## Dihydroxyacetone phosphate acyltransferase (Gnpat), Rattus norvegicus

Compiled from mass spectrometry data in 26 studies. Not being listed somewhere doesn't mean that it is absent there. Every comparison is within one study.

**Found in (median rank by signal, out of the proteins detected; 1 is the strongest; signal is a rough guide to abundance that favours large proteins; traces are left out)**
- prostate | no. 1200 of 3900 (1 study)
- cultured neuronal cells | no. 1700 of 6300 (1 study)
- spermatids | no. 1400 of 4200 (1 study)
- RCS cells | no. 1300 of 3400 (1 study)
- spermatocytes | no. 1600 of 4300 (1 study)
- frontal cortex | no. 2200 of 6700 (1 study)
- Sertoli cells | no. 2000 of 4400 (1 study)
- heart primordium | no. 2700 of 7200 (1 study)
- spinal cord | no. 2500 of 6200 (3 studies, 2400 to 2600)
- testis | no. 1800 of 2900 (2 studies)
- heart | no. 3000 of 6500 (2 studies, 2700 to 3300)
- INS-1 832/13 cells | no. 2100 of 3200 (1 study)
- NR8383 cells | no. 3000 of 6000 (1 study)
- primitive heart tube | no. 3300 of 7100 (1 study)
- lateral septum | no. 2500 of 3800 (1 study)
- hippocampus | no. 3900 of 8500 (2 studies, 3800 to 4100)
- liver | no. 3300 of 5600 (2 studies, 2600 to 4000)
- trigeminal ganglion | no. 3300 of 4800 (1 study)
- cardiomyocytes | no. 3600 of 5500 (1 study)
- kidney | no. 4200 of 7600 (2 studies, 3700 to 4800)
- INS-1E cells | no. 5100 of 10000 (1 study)
- neurointermediate lobe of pituitary | no. 4800 of 7000 (1 study)

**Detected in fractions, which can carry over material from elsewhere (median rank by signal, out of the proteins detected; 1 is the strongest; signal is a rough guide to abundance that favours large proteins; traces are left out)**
- L6 myoblasts, membranes | no. 1300 of 6200 (1 study)
- frontal cortex, synaptosomes | no. 1500 of 6700 (1 study)

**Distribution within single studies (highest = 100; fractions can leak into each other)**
- fractions of INS-1E cells: membranes 100, whole 41, nucleus 24

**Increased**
- colonic epithelial cells isolated from male Wistar Munich rats | bile acid diet (1% w/w, 10 days) vs control diet | 1.4x (n=5)

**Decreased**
- rat RCS chondrosarcoma cells | Torin1 vs untreated, wild type | 4.6x (n=4)
- rat RCS chondrosarcoma cells | Torin1 vs untreated, Fam134a knockout | 4.9x (n=4)
- rat RCS chondrosarcoma cells | Torin1 vs untreated, Fam134a/b/c triple knockout | 2.5x (n=4)
- rat RCS chondrosarcoma cells | Torin1 vs untreated, Tex264 knockout | 3.5x (n=4)

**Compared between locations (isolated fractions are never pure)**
- Rattus norvegicus INS-1E cells | membrane fraction vs total lysate | 2x higher (n=3)
- Rattus norvegicus INS-1E cells | nucleus vs total lysate | 1.7x lower (n=3)